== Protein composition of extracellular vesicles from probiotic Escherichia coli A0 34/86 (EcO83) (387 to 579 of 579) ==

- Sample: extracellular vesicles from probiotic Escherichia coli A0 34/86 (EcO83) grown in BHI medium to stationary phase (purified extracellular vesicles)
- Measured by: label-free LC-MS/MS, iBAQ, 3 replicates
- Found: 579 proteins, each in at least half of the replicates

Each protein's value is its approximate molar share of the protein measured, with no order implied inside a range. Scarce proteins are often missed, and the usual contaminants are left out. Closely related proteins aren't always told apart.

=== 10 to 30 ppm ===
Symbol	Description
ackA	Acetate kinase
ahpF	Alkyl hydroperoxide reductase subunit F
alsB	D-allose-binding periplasmic protein
amiA	N-acetylmuramoyl-L-alanine amidase AmiA
carB	Carbamoyl phosphate synthase large chain
chiA	Probable bifunctional chitinase/lysozyme
clpB	Chaperone protein ClpB
corA	Magnesium transport protein CorA
darP	Dual-action ribosomal maturation protein DarP
dgt	Deoxyguanosinetriphosphate triphosphohydrolase
dhaK	PEP-dependent dihydroxyacetone kinase, dihydroxyacetone-binding subunit DhaK
fabF	3-oxoacyl-[acyl-carrier-protein] synthase 2
fbp	Fructose-1,6-bisphosphatase class 1
fdoG	Formate dehydrogenase-O major subunit
folD	Bifunctional protein FolD
gcd	Quinoprotein glucose dehydrogenase
katE	Catalase HPII
katG	Catalase-peroxidase
leuS	Leucine--tRNA ligase
livJ	Leu/Ile/Val-binding protein
mepA	Penicillin-insensitive murein endopeptidase
mglB	D-galactose/methyl-galactoside binding periplasmic protein MglB
mscS	Small-conductance mechanosensitive channel
murA	UDP-N-acetylglucosamine 1-carboxyvinyltransferase
ndh	Type II NADH:quinone oxidoreductase
pitA	Low-affinity inorganic phosphate transporter PitA
proS	Proline--tRNA ligase
pta	Phosphate acetyltransferase
purA	Adenylosuccinate synthetase
recA	Protein RecA
rpoB	DNA-directed RNA polymerase subunit beta
rpoC	DNA-directed RNA polymerase subunit beta'
ubiK	Ubiquinone biosynthesis accessory factor UbiK
uspG	Universal stress protein UP12
uvrA	UvrABC system protein A
ybcL	UPF0098 protein YbcL
yccF	Inner membrane protein YccF
ycfS	Probable L,D-transpeptidase YcfS
yggT	Uncharacterized protein YggT

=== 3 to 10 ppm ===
Gene	Description
accA	Acetyl-coenzyme A carboxylase carboxyl transferase subunit alpha
acrB	Multidrug efflux pump subunit AcrB
alaS	Alanine--tRNA ligase
appA	Phytase AppA
aspA	Aspartate ammonia-lyase
bcsZ	Endoglucanase
blc	Outer membrane lipoprotein Blc
cpxP	Periplasmic protein CpxP
cueO	Multicopper oxidase CueO
dapB	4-hydroxy-tetrahydrodipicolinate reductase
dcp	Dipeptidyl carboxypeptidase
ddlB	D-alanine--D-alanine ligase B
deaD	ATP-dependent RNA helicase DeaD
deoA	Thymidine phosphorylase
efeB	Deferrochelatase
exbB	Biopolymer transport protein ExbB
fabB	3-oxoacyl-[acyl-carrier-protein] synthase 1
feoB	Fe(2+) transporter FeoB
flgA	Flagella basal body P-ring formation protein FlgA
fnr	Fumarate and nitrate reduction regulatory protein
fruA	PTS system fructose-specific EIIB'BC component
ftsH	ATP-dependent zinc metalloprotease FtsH
ftsI	Peptidoglycan D,D-transpeptidase FtsI
ftsY	Signal recognition particle receptor FtsY
ftsZ	Cell division protein FtsZ
glmM	Phosphoglucosamine mutase
glnP	Glutamine transport system permease protein GlnP
glnQ	Glutamine transport ATP-binding protein GlnQ
glpD	Aerobic glycerol-3-phosphate dehydrogenase
glpK	Glycerol kinase
gltI	Glutamate/aspartate import solute-binding protein
glyQ	Glycine--tRNA ligase alpha subunit
glyS	Glycine--tRNA ligase beta subunit
gmk	Guanylate kinase
gsiB	Glutathione-binding protein GsiB
gyrB	DNA gyrase subunit B
hflK	Modulator of FtsH protease HflK
hfq	RNA-binding protein Hfq
hpt	Hypoxanthine phosphoribosyltransferase
hybD	Hydrogenase 2 maturation protease
ileS	Isoleucine--tRNA ligase
ilvC	Ketol-acid reductoisomerase (NADP(+))
infB	Translation initiation factor IF-2
lepA	Elongation factor 4
lon	Lon protease
maeA	NAD-dependent malic enzyme
maeB	NADP-dependent malic enzyme
manZ	PTS system mannose-specific EIID component
msbA	ATP-dependent lipid A-core flippase
mtgA	Biosynthetic peptidoglycan transglycosylase
mukB	Chromosome partition protein MukB
narG	Respiratory nitrate reductase 1 alpha chain
ompR	DNA-binding dual transcriptional regulator OmpR
phoA	Alkaline phosphatase
phoE	Outer membrane porin PhoE
pmbA	Metalloprotease PmbA
pnp	Polyribonucleotide nucleotidyltransferase
prs	Ribose-phosphate pyrophosphokinase
pspA	Phage shock protein A
purB	Adenylosuccinate lyase
purU	Formyltetrahydrofolate deformylase
pyrD	Dihydroorotate dehydrogenase (quinone)
pyrE	Orotate phosphoribosyltransferase
rbfA	30S ribosome-binding factor
rcsB	Transcriptional regulatory protein RcsB
ribE	6,7-dimethyl-8-ribityllumazine synthase
rihA	Pyrimidine-specific ribonucleoside hydrolase RihA
rodZ	Cytoskeleton protein RodZ
serS	Serine--tRNA ligase
ssb	Single-stranded DNA-binding protein
suhB	Nus factor SuhB
tolA	Tol-Pal system protein TolA
ubiE	Ubiquinone/menaquinone biosynthesis C-methyltransferase UbiE
yajL	Protein/nucleic acid deglycase 3
ychF	Ribosome-binding ATPase YchF
ychO	Uncharacterized protein YchO
ydgA	Protein YdgA
yebY	Uncharacterized protein YebY
yehZ	Glycine betaine-binding protein YehZ
yfiH	Purine nucleoside phosphorylase YfiH
ygiS	Probable deoxycholate-binding periplasmic protein YgiS
yhbY	RNA-binding protein YhbY
yjaH	Uncharacterized protein YjaH
ynjB	Protein YnjB
ypfJ	Uncharacterized protein YpfJ
zwf	Glucose-6-phosphate 1-dehydrogenase

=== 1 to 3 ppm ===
Symbol	Protein name
acnA	Aconitate hydratase A
aroK	Shikimate kinase 1
astB	N-succinylarginine dihydrolase
cdh	CDP-diacylglycerol pyrophosphatase
clpA	ATP-dependent Clp protease ATP-binding subunit ClpA
dnaJ	Chaperone protein DnaJ
dnaN	Beta sliding clamp
fdnG	Formate dehydrogenase, nitrate-inducible, major subunit
ftsX	Cell division protein FtsX
galF	UTP--glucose-1-phosphate uridylyltransferase
glgB	1,4-alpha-glucan branching enzyme GlgB
gshA	Glutamate--cysteine ligase
hisG	ATP phosphoribosyltransferase
hldE	Bifunctional protein HldE
hybC	Hydrogenase-2 large chain
mepS	Murein DD-endopeptidase MepS/Murein LD-carboxypeptidase
minE	Cell division topological specificity factor
mnmG	tRNA uridine 5-carboxymethylaminomethyl modification enzyme MnmG
mog	Molybdopterin adenylyltransferase
nagD	Ribonucleotide monophosphatase NagD
narH/narY	Respiratory nitrate reductase 1 beta chain
nhaB	Na(+)/H(+) antiporter NhaB
nrdD	Anaerobic ribonucleoside-triphosphate reductase
nrfA	Cytochrome c-552
plsB	Glycerol-3-phosphate acyltransferase
pntA	NAD(P) transhydrogenase subunit alpha
proV	Glycine betaine/proline betaine transport system ATP-binding protein ProV
rhlB	ATP-dependent RNA helicase RhlB
rpmE	Large ribosomal subunit protein bL31
rseP	Regulator of sigma-E protease RseP
rsmH	Ribosomal RNA small subunit methyltransferase H
rsxG	Ion-translocating oxidoreductase complex subunit G
sapA	Probable ABC transporter periplasmic-binding protein SapA
speA	Biosynthetic arginine decarboxylase
sspA	Stringent starvation protein A
thrS	Threonine--tRNA ligase
trmJ	tRNA (cytidine/uridine-2'-O-)-methyltransferase TrmJ
waaA	3-deoxy-D-manno-octulosonic acid transferase
waaS	Lipopolysaccharide core biosynthesis protein WaaS
ycfH	Uncharacterized metal-dependent hydrolase YcfH
ydfG	NADP-dependent 3-hydroxy acid dehydrogenase YdfG
zapG	Z-ring associated protein G

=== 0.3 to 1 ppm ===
Gene	Protein name
adiA	Biodegradative arginine decarboxylase
clpX	ATP-dependent Clp protease ATP-binding subunit ClpX
der	GTPase Der
dmsA	Dimethyl sulfoxide reductase DmsA
fabH	Beta-ketoacyl-[acyl-carrier-protein] synthase III
gpsA	Glycerol-3-phosphate dehydrogenase [NAD(P)+]
hemE	Uroporphyrinogen decarboxylase
hemX	Protein HemX
hscA	Chaperone protein HscA
mpl	UDP-N-acetylmuramate--L-alanyl-gamma-D-glutamyl-meso-2,6-diaminoheptandioate ligase
mscK	Mechanosensitive channel MscK
msrP	Protein-methionine-sulfoxide reductase catalytic subunit MsrP
nfrA	Bacteriophage adsorption protein A
nirB	Nitrite reductase (NADH) large subunit
nuoC	NADH-quinone oxidoreductase subunit C/D
potF	Putrescine-binding periplasmic protein PotF
pqqL	Probable zinc protease PqqL
prfA	Peptide chain release factor RF1
proB	Glutamate 5-kinase
qmcA	Protein QmcA
secA	Protein translocase subunit SecA
thiI	tRNA sulfurtransferase
yhgF	Protein YhgF

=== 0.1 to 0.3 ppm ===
Symbol	Protein name
gltB	Glutamate synthase [NADPH] large chain
rapA	RNA polymerase-associated protein RapA
rnb	Exoribonuclease 2